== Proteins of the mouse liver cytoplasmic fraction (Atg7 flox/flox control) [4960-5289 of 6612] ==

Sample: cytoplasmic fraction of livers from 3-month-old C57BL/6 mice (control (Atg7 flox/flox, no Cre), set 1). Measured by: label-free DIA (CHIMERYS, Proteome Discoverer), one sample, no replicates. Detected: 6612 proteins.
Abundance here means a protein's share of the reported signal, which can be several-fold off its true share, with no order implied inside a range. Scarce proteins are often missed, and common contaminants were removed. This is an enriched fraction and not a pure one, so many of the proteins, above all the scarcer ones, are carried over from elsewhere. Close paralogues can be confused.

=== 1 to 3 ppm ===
Active breakpoint cluster region-related protein (Abr): annotated in: cell projection and dendritic spine; 1-acyl-sn-glycerol-3-phosphate acyltransferase epsilon (Agpat5): annotated in: endoplasmic reticulum and nucleus; A-kinase anchor protein 8-like (Akap8l): annotated in: nucleus and pml body; Aldehyde dehydrogenase family 3 member B1 (Aldh3b1): annotated in: cell membrane; UDP-N-acetylglucosamine transferase subunit ALG13 (Alg13): annotated in: endoplasmic reticulum; Dolichyl pyrophosphate Man9GlcNAc2 alpha-1,3-glucosyltransferase (Alg6): annotated in: endoplasmic reticulum; Anoctamin-6 (Ano6): annotated in: cell membrane; AP-1 complex subunit gamma-like 2 (Ap1g2): annotated in: Golgi and cytoplasmic vesicle membrane; Serum amyloid P-component (Apcs): annotated in: secreted; Rho guanine nucleotide exchange factor 16 (Arhgef16): annotated in: cytoplasm; ADP-ribosylation factor-like protein 5A (Arl5a).
Plasma membrane calcium-transporting ATPase 2 (Atp2b2): annotated in: cell membrane and apical cell membrane; ATP synthase subunit C lysine N-methyltransferase (Atpsckmt): annotated in: mitochondrion; Attractin (Atrn): annotated in: cell membrane; Breast cancer anti-estrogen resistance protein 1 (Bcar1): annotated in: cell junction and focal adhesion; Biogenesis of lysosome-related organelles complex 1 subunit 5 (Bloc1s5); Seipin (Bscl2): annotated in: endoplasmic reticulum and lipid droplet; Coiled-coil and C2 domain-containing protein 1B (Cc2d1b): annotated in: nucleus; Coiled-coil domain-containing protein 50 (Ccdc50): annotated in: cytoplasm; G1/S-specific cyclin-D1 (Ccnd1): annotated in: nucleus and cytoplasm; CD2 antigen cytoplasmic tail-binding protein 2 (Cd2bp2): annotated in: cytoplasm and nucleus; H-2 class II histocompatibility antigen gamma chain (Cd74): annotated in: late endosome and lysosome.
Cadherin-5 (Cdh5): annotated in: cell junction and adherens junction; Centrosomal protein of 170 kDa (Cep170): annotated in: cytoplasm and cytoskeleton; MICOS complex subunit Mic25 (Chchd6): annotated in: mitochondrion; Chromatin target of PRMT1 protein (Chtop): annotated in: nucleus and nucleolus; Calcium-activated chloride channel regulator 3A-1 (Clca3a1): annotated in: cell membrane; CAP-Gly domain-containing linker protein 2 (Clip2): annotated in: cytoplasm and cytoskeleton; RNA polymerase-associated protein CTR9 homolog (Ctr9): annotated in: nucleus; Spliceosome-associated protein CWC27 homolog (Cwc27): annotated in: nucleus; DnaJ homolog subfamily C member 24 (Dnajc24): annotated in: cytoplasm and cytoskeleton; Endonuclease/exonuclease/phosphatase family domain-containing protein 1 (Eepd1); ER membrane protein complex subunit 10 (Emc10): annotated in: secreted and endoplasmic reticulum.
Ectonucleoside triphosphate diphosphohydrolase 8 (Entpd8): annotated in: cell membrane; Endothelial cell-selective adhesion molecule (Esam): annotated in: cell junction and adherens junction; Constitutive coactivator of PPAR-gamma-like protein 2 (Fam120c); F-box only protein 30 (Fbxo30); F-box only protein 7 (Fbxo7): annotated in: cytoplasm and nucleus; Glucose-6-phosphate 1-dehydrogenase 2 (G6pd2): annotated in: cytoplasm and cytosol; Glucose-induced degradation protein 8 homolog (Gid8): annotated in: cytoplasm and nucleus; Golgi phosphoprotein 3-like (Golph3l): annotated in: Golgi; Lysosomal cholesterol signaling protein (Gpr155): annotated in: lysosome; GRAM domain-containing protein 2B (Gramd2b); Glutamate-rich WD repeat-containing protein 1 (Grwd1): annotated in: nucleus and nucleolus.
General transcription factor 3C polypeptide 4 (Gtf3c4): annotated in: nucleus; Glycogen [starch] synthase, muscle (Gys1); Histone H2A.Z (H2az1): annotated in: nucleus and chromosome; Hemoglobin subunit beta-H1 (Hbb-bh1); Interferon-activable protein 211 (Ifi211): annotated in: nucleus; Mitochondrial inner membrane protease subunit 1 (Immp1l): annotated in: mitochondrion; Mitochondrial inner membrane protease subunit 2 (Immp2l): annotated in: mitochondrion; Importin-13 (Ipo13): annotated in: cytoplasm and nucleus; Integrin alpha-IIb (Itga2b): annotated in: membrane; BTB/POZ domain-containing protein KCTD21 (Kctd21); Lysine-specific histone demethylase 1A (Kdm1a): annotated in: nucleus and chromosome.
Kinesin-like protein KIF16B (Kif16b): annotated in: cytoplasm and cytoskeleton; Kelch-like protein 22 (Klhl22): annotated in: cytoplasm and cytosol; KICSTOR complex protein kaptin (Kptn): annotated in: lysosome and cell projection; Lipopolysaccharide-binding protein (Lbp): annotated in: secreted and cytoplasmic granule membrane; Lysophosphatidylcholine acyltransferase 2 (Lpcat2): annotated in: endoplasmic reticulum and Golgi; U6 snRNA-associated Sm-like protein LSm1 (Lsm1): annotated in: cytoplasm and p-body; Leucine zipper protein 1 (Luzp1): annotated in: cytoplasm and cytoskeleton; Mitotic spindle assembly checkpoint protein MAD2A (Mad2l1): annotated in: nucleus and chromosome; Membrane-associated guanylate kinase, WW and PDZ domain-containing protein 1 (Magi1): annotated in: cytoplasm and cell membrane; E3 ubiquitin-protein ligase makorin-2 (Mkrn2): annotated in: cytoplasm and nucleus; C-type mannose receptor 2 (Mrc2): annotated in: membrane.
Large ribosomal subunit protein uL30m (Mrpl30): annotated in: mitochondrion; Mitochondrial ribosome-associated GTPase 1 (Mtg1): annotated in: mitochondrion; Phosphatidylinositol-3,5-bisphosphate 3-phosphatase MTMR3 (Mtmr3): annotated in: cytoplasm and cytosol; Major urinary protein 5 (Mup5): annotated in: secreted; c-Myc-binding protein (Mycbp): annotated in: cytoplasm and nucleus; Unconventional myosin-If (Myo1f); Neurobeachin-like protein 2 (Nbeal2): annotated in: endoplasmic reticulum; Neutrophil cytosol factor 2 (Ncf2): annotated in: cytoplasm; Transcriptional repressor NF-X1 (Nfx1): annotated in: nucleus; GATOR1 complex protein NPRL3 (Nprl3): annotated in: lysosome; 7-methylguanosine phosphate-specific 5'-nucleotidase (Nt5c3b): annotated in: cytoplasm.
Nucleoporin Nup37 (Nup37): annotated in: chromosome and centromere; Occludin (Ocln): annotated in: cell membrane and cell junction; Oncoprotein-induced transcript 3 protein (Oit3): annotated in: nucleus; Esterase OVCA2 (Ovca2); mRNA (2'-O-methyladenosine-N(6)-)-methyltransferase (Pcif1): annotated in: nucleus; CDP-diacylglycerol--glycerol-3-phosphate 3-phosphatidyltransferase, mitochondrial (Pgs1): annotated in: mitochondrion; Pyridoxal phosphate phosphatase PHOSPHO2 (Phospho2); PIH1 domain-containing protein 1 (Pih1d1): annotated in: nucleus; E3 ubiquitin-protein ligase Praja-1 (Pja1); Plastin-1 (Pls1): annotated in: cytoplasm and cell projection; Protein phosphatase 1 regulatory subunit 14A (Ppp1r14a): annotated in: cytoplasm.
PRA1 family protein 2 (Praf2): annotated in: endosome membrane; Vitamin K-dependent protein S (Pros1): annotated in: secreted; Paraspeckle component 1 (Pspc1): annotated in: nucleus and nucleolus; Pentatricopeptide repeat-containing protein 1, mitochondrial (Ptcd1): annotated in: mitochondrion; Prostaglandin F2 receptor negative regulator (Ptgfrn): annotated in: endoplasmic reticulum and Golgi; Pumilio homolog 2 (Pum2): annotated in: cytoplasm and cytoplasmic granule; Glutaminyl-peptide cyclotransferase-like protein (Qpctl): annotated in: Golgi; Queuine tRNA-ribosyltransferase accessory subunit 2 (Qtrt2): annotated in: cytoplasm and mitochondrion; Ras-related protein Rab-23 (Rab23): annotated in: cell membrane and cytoplasm; Guanine nucleotide exchange factor for Rab-3A (Rab3il1); RNA-binding protein 15 (Rbm15): annotated in: nucleus and nucleoplasm.
Rabenosyn-5 (Rbsn): annotated in: cell membrane and early endosome membrane; CAAX prenyl protease 2 (Rce1): annotated in: endoplasmic reticulum; Replication factor C subunit 4 (Rfc4): annotated in: nucleus; Ribonuclease H2 subunit A (Rnaseh2a): annotated in: nucleus; Ribonuclease H2 subunit C (Rnaseh2c): annotated in: nucleus; E3 ubiquitin-protein ligase RNF135 (Rnf135): annotated in: cytoplasm and stress granule; S-adenosylmethionine-dependent nucleotide dehydratase RSAD2 (Rsad2): annotated in: endoplasmic reticulum and Golgi; Secretory carrier-associated membrane protein 2 (Scamp2): annotated in: Golgi and recycling endosome membrane; Tyrosine-protein phosphatase non-receptor type substrate 1 (Sirpa): annotated in: membrane; Solute carrier family 22 member 23 (Slc22a23): annotated in: membrane; Solute carrier family 22 member 7 (Slc22a7): annotated in: basolateral cell membrane and apical cell membrane.
Proton-coupled zinc antiporter SLC30A5 (Slc30a5): annotated in: Golgi and cytoplasmic vesicle; Sodium- and chloride-dependent glycine transporter 1 (Slc6a9): annotated in: cell membrane; Sodium/hydrogen exchanger 9 (Slc9a9): annotated in: late endosome membrane and cell membrane; Telomerase-binding protein EST1A (Smg6): annotated in: nucleus and nucleolus; Nonsense-mediated mRNA decay factor SMG8 (Smg8); Survival of motor neuron-related-splicing factor 30 (Smndc1): annotated in: nucleus and cajal body; Snurportin-1 (Snupn): annotated in: nucleus and cytoplasm; Sorting nexin-14 (Snx14): annotated in: lysosome and late endosome membrane; CMP-N-acetylneuraminate-beta-1,4-galactoside alpha-2,3-sialyltransferase (St3gal3): annotated in: membrane and Golgi; STING ER exit protein (Steep1): annotated in: cytoplasm and endoplasmic reticulum; Serine/threonine-protein kinase 38-like (Stk38l): annotated in: cytoplasm and cytoskeleton.
Dimethyladenosine transferase 2, mitochondrial (Tfb2m): annotated in: mitochondrion; Toll-like receptor 3 (Tlr3): annotated in: endoplasmic reticulum and endosome membrane; Transmembrane protein 176B (Tmem176b): annotated in: nucleus; Transmembrane protein 245 (Tmem245): annotated in: membrane; Transmembrane protein 59 (Tmem59): annotated in: late endosome membrane and lysosome; Transmembrane and ubiquitin-like domain-containing protein 1 (Tmub1): annotated in: membrane and postsynaptic cell membrane; Trafficking protein particle complex subunit 10 (Trappc10): annotated in: Golgi; tRNA (guanine(10)-N(2))-methyltransferase TRMT11 (Trmt11): annotated in: cytoplasm; Protein UXT (Uxt): annotated in: cytoplasm and nucleus; Vezatin (Vezt): annotated in: cell membrane and cell projection; Villin-1 (Vil1): annotated in: cytoplasm and cytoskeleton.
WD repeat and FYVE domain-containing protein 2 (Wdfy2): annotated in: endosome and early endosome; WD repeat-containing protein 41 (Wdr41): annotated in: cytoplasm; Protein YIPF1 (Yipf1): annotated in: Golgi and late endosome membrane; Zinc finger CCCH domain-containing protein 11A (Zc3h11a): annotated in: nucleus; E3 ubiquitin-protein ligase ZNRF2 (Znrf2): annotated in: endosome membrane and lysosome.

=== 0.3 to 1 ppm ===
Protein AAR2 homolog (Aar2); Palmitoyl-protein thioesterase ABHD10, mitochondrial (Abhd10): annotated in: mitochondrion; Acyl-CoA-binding domain-containing protein 6 (Acbd6): annotated in: cytoplasm and nucleus; Cis-aconitate decarboxylase (Acod1): annotated in: mitochondrion; Acylphosphatase-2 (Acyp2); Adhesion G protein-coupled receptor G3 (Adgrg3): annotated in: cell membrane; Activity-dependent neuroprotector homeobox protein (Adnp): annotated in: nucleus and chromosome; AKT-interacting protein (Aktip): annotated in: cytoplasm and cell membrane; Anaphase-promoting complex subunit 1 (Anapc1); Ankyrin repeat domain-containing protein 27 (Ankrd27): annotated in: early endosome and late endosome; Annexin A13 (Anxa13): annotated in: apical cell membrane and cell membrane; AP-4 complex subunit beta-1 (Ap4b1): annotated in: Golgi; AP-5 complex subunit zeta-1 (Ap5z1): annotated in: cytoplasm and nucleus; Rho GTPase-activating protein 21 (Arhgap21): annotated in: Golgi and cell junction; Rho guanine nucleotide exchange factor 5 (Arhgef5): annotated in: nucleus and cytoplasm; Rho guanine nucleotide exchange factor 6 (Arhgef6): annotated in: cell projection and lamellipodium; Set1/Ash2 histone methyltransferase complex subunit ASH2 (Ash2l): annotated in: nucleus; V-type proton ATPase 116 kDa subunit a 2 (Atp6v0a2): annotated in: cell membrane and endosome membrane; Biorientation of chromosomes in cell division protein 1-like 1 (Bod1l): annotated in: chromosome; Integrator complex assembly factor BRAT1 (Brat1): annotated in: nucleus and cytoplasm; Caspase-12 (Casp12); CD180 antigen (Cd180): annotated in: cell membrane.
Hsp90 co-chaperone Cdc37-like 1 (Cdc37l1): annotated in: cytoplasm; Pre-mRNA-processing factor 17 (Cdc40): annotated in: nucleus; Cyclin-dependent kinase 4 inhibitor C (Cdkn2c); Centrosomal protein of 85 kDa (Cep85): annotated in: cytoplasm and cytoskeleton; Protein CLEC16A (Clec16a): annotated in: endosome membrane and lysosome; Cytochrome c oxidase assembly factor 5 (Coa5); Collectin-12 (Colec12): annotated in: membrane; Histone lysine acetyltransferase CREBBP (Crebbp): annotated in: cytoplasm and nucleus; Casein kinase I isoform gamma-3 (Csnk1g3): annotated in: cytoplasm; Cytochrome c, testis-specific (Cyct): annotated in: mitochondrion; Cytochrome P450 2U1 (Cyp2u1): annotated in: endoplasmic reticulum and microsome membrane; DDB1- and CUL4-associated factor 5 (Dcaf5); DCN1-like protein 4 (Dcun1d4): annotated in: nucleus; D-aspartate oxidase (Ddo): annotated in: peroxisome and cytoplasm; Sphingolipid delta(4)-desaturase DES1 (Degs1): annotated in: mitochondrion and endoplasmic reticulum; Diacylglycerol kinase zeta (Dgkz): annotated in: nucleus and cytoplasm; Death-inducer obliterator 1 (Dido1): annotated in: cytoplasm and nucleus; Disks large homolog 3 (Dlg3); Dynein axonemal assembly factor 5 (Dnaaf5): annotated in: cytoplasm and cytoplasmic granule; DnaJ homolog subfamily C member 28 (Dnajc28); Deoxyhypusine hydroxylase (Dohh); tRNA-dihydrouridine(20) synthase [NAD(P)+]-like (Dus2): annotated in: cytoplasm and endoplasmic reticulum.
Dual specificity protein phosphatase 22 (Dusp22): annotated in: cytoplasm; Dual specificity tyrosine-phosphorylation-regulated kinase 1A (Dyrk1a): annotated in: nucleus; Eukaryotic elongation factor 2 kinase (Eef2k); EGF domain-specific O-linked N-acetylglucosamine transferase (Eogt): annotated in: endoplasmic reticulum; Electron transfer flavoprotein beta subunit lysine methyltransferase (Etfbkmt): annotated in: cytoplasm and mitochondrion; Ethanolamine kinase 1 (Etnk1): annotated in: cytoplasm; Exocyst complex component 6B (Exoc6b); Protein FAM169B (Fam169b); FERRY endosomal RAB5 effector complex subunit 3 (Ferry3): annotated in: cytoplasm and early endosome; Fibronectin type III domain-containing protein 3B (Fndc3b): annotated in: membrane; Growth arrest-specific protein 6 (Gas6): annotated in: secreted; GDNF family receptor alpha-1 (Gfra1): annotated in: cell membrane and Golgi; GTPase IMAP family member 8 (Gimap8): annotated in: endoplasmic reticulum and Golgi; GTPase IMAP family member GIMD1 (Gimd1); PDZ domain-containing protein GIPC2 (Gipc2): annotated in: cytoplasm; Beta-galactosidase-1-like protein (Glb1l): annotated in: secreted; Glutathione S-transferase A2 (Gsta2); Guanylyl cyclase C (Gucy2c): annotated in: cell membrane and endoplasmic reticulum; Factor VII-activating protease (Habp2): annotated in: secreted; Tyrosine-protein kinase HCK (Hck): annotated in: cytoplasmic vesicle and secretory vesicle; Methyltransferase HEMK2 (Hemk2): annotated in: nucleus; E3 ISG15--protein ligase Herc6 (Herc6): annotated in: cytoplasm and cytosol.
Intraflagellar transport protein 25 homolog (Ift25): annotated in: cell projection and cilium; Inhibitor of nuclear factor kappa-B kinase subunit epsilon (Ikbke): annotated in: cytoplasm and nucleus; Interleukin-1 receptor antagonist protein (Il1rn): annotated in: secreted and cytoplasm; Inhibin beta C chain (Inhbc): annotated in: secreted; Interferon regulatory factor 2-binding protein 1 (Irf2bp1): annotated in: nucleus; Integrin alpha-X (Itgax): annotated in: membrane; Inositol-tetrakisphosphate 1-kinase (Itpk1); Protein IWS1 homolog (Iws1): annotated in: nucleus; Lysine-specific demethylase 3B (Kdm3b): annotated in: nucleus; Laminin subunit gamma-1 (Lamc1): annotated in: secreted and extracellular space; Lymphocyte cytosolic protein 2 (Lcp2): annotated in: cytoplasm; RNA polymerase-associated protein LEO1 (Leo1): annotated in: nucleus; Lamin-B1 (Lmnb1): annotated in: nucleus; Leupaxin (Lpxn): annotated in: cytoplasm and cell junction; Low-density lipoprotein receptor-related protein 1B (Lrp1b): annotated in: membrane; Protein LTV1 homolog (Ltv1); Latexin (Lxn): annotated in: cytoplasm; Mitogen-activated protein kinase 12 (Mapk12): annotated in: cytoplasm and nucleus; Target of rapamycin complex 2 subunit MAPKAP1 (Mapkap1): annotated in: cell membrane and endoplasmic reticulum; tRNA (guanine-N(7)-)-methyltransferase (Mettl1): annotated in: nucleus; RNA N(6)-adenosine-methyltransferase METTL16 (Mettl16): annotated in: nucleus and cytoplasm; Ribosome assembly protein METTL17, mitochondrial (Mettl17): annotated in: mitochondrion.
Lactadherin (Mfge8): annotated in: membrane and secreted; Mitochondrial genome maintenance exonuclease 1 (Mgme1): annotated in: mitochondrion; [F-actin]-monooxygenase MICAL1 (Mical1): annotated in: cytoplasm and cytoskeleton; [F-actin]-monooxygenase MICAL3 (Mical3): annotated in: cytoplasm and cell cortex; Mesoderm induction early response protein 1 (Mier1): annotated in: nucleus; Mortality factor 4-like protein 1 (Morf4l1): annotated in: nucleus; Large ribosomal subunit protein bL17m (Mrpl17): annotated in: mitochondrion; Peptide chain release factor 1, mitochondrial (Mtrf1): annotated in: mitochondrion; Peptide chain release factor 1-like, mitochondrial (Mtrf1l): annotated in: mitochondrion; Next to BRCA1 gene 1 protein (Nbr1): annotated in: cytoplasm and cytoplasmic vesicle; Nucleoporin NDC1 (Ndc1): annotated in: nucleus and nuclear pore complex; NHS-like protein 3 (Nhsl3); Nucleolar protein 9 (Nop9); Calcium release-activated calcium channel protein 1 (Orai1): annotated in: cell membrane and basolateral cell membrane; MLV-related proviral Env polyprotein (P10404): annotated in: virion membrane and cell membrane; Protein mono-ADP-ribosyltransferase PARP16 (Parp16): annotated in: endoplasmic reticulum; Protein PAXX (Paxx): annotated in: nucleus and chromosome; PDZ domain-containing protein 11 (Pdzd11): annotated in: cytoplasm and cell junction; Peroxisome biogenesis factor 10 (Pex10): annotated in: peroxisome; Profilin-2 (Pfn2): annotated in: cytoplasm and cytoskeleton; Phosphoethanolamine/phosphocholine phosphatase (Phospho1): annotated in: extracellular vesicle; Phosphatidylinositol 4-kinase type 2-beta (Pi4k2b): annotated in: cytoplasm and cytosol.
Type 2 phosphatidylinositol 4,5-bisphosphate 4-phosphatase (Pip4p2): annotated in: late endosome membrane and lysosome; Phosphatidylinositol 4-phosphate 5-kinase type-1 alpha (Pip5k1a): annotated in: cell membrane and cytoplasm; Membrane-associated phosphatidylinositol transfer protein 1 (Pitpnm1): annotated in: cytoplasm and Golgi; Membrane-associated phosphatidylinositol transfer protein 2 (Pitpnm2): annotated in: endomembrane system and cytoplasm; Phospholipase A and acyltransferase 3 (Plaat3): annotated in: cell membrane and cytoplasm; 1-phosphatidylinositol 4,5-bisphosphate phosphodiesterase beta-1 (Plcb1): annotated in: nucleus and cytoplasm; 1-phosphatidylinositol 4,5-bisphosphate phosphodiesterase delta-1 (Plcd1); Inactive phospholipase C-like protein 2 (Plcl2): annotated in: cytoplasm; Pleckstrin homology domain-containing family F member 1 (Plekhf1): annotated in: nucleus and cytoplasm; Polyisoprenoid diphosphate/phosphate phosphohydrolase PLPP6 (Plpp6): annotated in: endoplasmic reticulum and nucleus; Pinin (Pnn): annotated in: nucleus and cell junction; DNA polymerase beta (Polb): annotated in: nucleus and cytoplasm; DNA-directed RNA polymerase II subunit RPB7 (Polr2g): annotated in: nucleus; DNA-directed RNA polymerase, mitochondrial (Polrmt): annotated in: mitochondrion; Protein arginine N-methyltransferase 9 (Prmt9): annotated in: cytoplasm; Prominin-1 (Prom1): annotated in: apical cell membrane and cell projection; Proteasome assembly chaperone 3 (Psmg3); Uncharacterized protein CXorf38 homolog (Q8C5K5); Ras-related protein Rab-20 (Rab20): annotated in: cytoplasmic vesicle and phagosome; Ras-related protein Rab-3A (Rab3a): annotated in: cytoplasm and cytosol; Rab-3A-interacting protein (Rab3ip): annotated in: cytoplasm and nucleus; Rab9 effector protein with kelch motifs (Rabepk): annotated in: cytoplasm and endosome membrane.
Double-strand-break repair protein rad21 homolog (Rad21): annotated in: nucleus and chromosome; Ral GTPase-activating protein subunit beta (Ralgapb); Resistin-like gamma (Retnlg): annotated in: secreted; Replication factor C subunit 2 (Rfc2): annotated in: nucleus; Rho-related GTP-binding protein RhoD (Rhod): annotated in: cell membrane and early endosome; Serine/threonine-protein kinase RIO2 (Riok2): annotated in: cytoplasm; E3 ubiquitin-protein ligase RNF149 (Rnf149): annotated in: membrane; Protein XRP2 (Rp2): annotated in: cell membrane and cell projection; RNA polymerase II-associated protein 1 (Rpap1): annotated in: nucleus; Ribonuclease P protein subunit p38 (Rpp38): annotated in: nucleus and nucleolus; Ribonucleoside-diphosphate reductase subunit M2 (Rrm2): annotated in: cytoplasm and nucleus; Splicing regulator SDE2 (Sde2): annotated in: nucleus and cytoplasm; Signal peptidase complex catalytic subunit SEC11C (Sec11c): annotated in: endoplasmic reticulum; N-lysine methyltransferase SETD6 (Setd6): annotated in: nucleus; Paired amphipathic helix protein Sin3a (Sin3a): annotated in: nucleus and nucleolus; Src kinase-associated phosphoprotein 2 (Skap2): annotated in: cytoplasm; Thiamine transporter 1 (Slc19a2): annotated in: cell membrane; GDP-fucose transporter 1 (Slc35c1): annotated in: Golgi; Amino acid transporter heavy chain SLC3A1 (Slc3a1): annotated in: cell membrane and apical cell membrane; Pre-mRNA-splicing factor SLU7 (Slu7): annotated in: nucleus and cytoplasm; Guanine nucleotide exchange protein SMCR8 (Smcr8): annotated in: cytoplasm and nucleus; Sorting nexin-33 (Snx33): annotated in: cytoplasm and cytosol.
Sterol O-acyltransferase 1 (Soat1): annotated in: endoplasmic reticulum; Spermatogenesis-associated serine-rich protein 2 (Spats2): annotated in: cytoplasm; Signal peptide peptidase-like 2A (Sppl2a): annotated in: late endosome membrane and lysosome; Serine/arginine-rich splicing factor 2 (Srsf2): annotated in: nucleus and nucleoplasm; Sulfiredoxin-1 (Srxn1): annotated in: cytoplasm; Tyrosine-protein kinase SYK (Syk): annotated in: cell membrane and cytoplasm; Synaptotagmin-1 (Syt1): annotated in: cytoplasmic vesicle and secretory vesicle membrane; SUZ RNA-binding domain-containing (Szrd1); Serine/threonine-protein kinase TAO2 (Taok2): annotated in: cytoplasmic vesicle membrane and cytoplasm; F-box-like/WD repeat-containing protein TBL1XR1 (Tbl1xr1): annotated in: nucleus; T-complex protein 11-like protein 2 (Tcp11l2): annotated in: cytoplasm and cytoskeleton; Trimethylguanosine synthase (Tgs1): annotated in: cytoplasm and nucleus; tRNA (32-2'-O)-methyltransferase regulator THADA (Thada); THO complex subunit 6 homolog (Thoc6): annotated in: nucleus; Transmembrane 7 superfamily member 3 (Tm7sf3): annotated in: cell membrane; Transmembrane protein 230 (Tmem230): annotated in: membrane and cytoplasmic vesicle; Transmembrane protein 41A (Tmem41a): annotated in: membrane; Tumor necrosis factor alpha-induced protein 8-like protein 1 (Tnfaip8l1): annotated in: cytoplasm; Tumor necrosis factor alpha-induced protein 8-like protein 2 (Tnfaip8l2): annotated in: cytoplasm and nucleus; Mitochondrial import receptor subunit TOM40B (Tomm40l): annotated in: mitochondrion; Protein-tyrosine sulfotransferase 2 (Tpst2): annotated in: Golgi; Tripartite motif-containing protein 26 (Trim26): annotated in: cytoplasm and nucleus.
E3 ubiquitin-protein ligase TRIM33 (Trim33): annotated in: nucleus; E3 ubiquitin-protein ligase TRIM34B (Trim34b): annotated in: cytoplasm and mitochondrion; Pseudouridylate synthase TRUB1 (Trub1): annotated in: nucleus and cytoplasm; TSC22 domain family protein 3 (Tsc22d3): annotated in: cytoplasm and nucleus; Tetratricopeptide repeat protein 4 (Ttc4): annotated in: nucleus and nucleoplasm; Alpha-tocopherol transfer protein-like (Ttpal); Ubiquitin-associated protein 1 (Ubap1): annotated in: cytoplasm and cytosol; Ubiquitin-conjugating enzyme E2 J2 (Ube2j2): annotated in: endoplasmic reticulum; Ubiquitin-protein ligase E3B (Ube3b): annotated in: postsynaptic density; Ubiquitin carboxyl-terminal hydrolase 30 (Usp30): annotated in: mitochondrion; Villin-like protein (Vill); Vacuolar protein sorting-associated protein 54 (Vps54): annotated in: Golgi and membrane; Serine/threonine-protein kinase VRK2 (Vrk2): annotated in: cytoplasm and endoplasmic reticulum; Actin nucleation-promoting factor WAS (Was): annotated in: cytoplasm and cytoskeleton; WD repeat-containing protein 70 (Wdr70); Protein KIBRA (Wwc1): annotated in: cytoplasm and perinuclear region; Zinc finger CCHC domain-containing protein 8 (Zcchc8): annotated in: nucleus and nucleoplasm.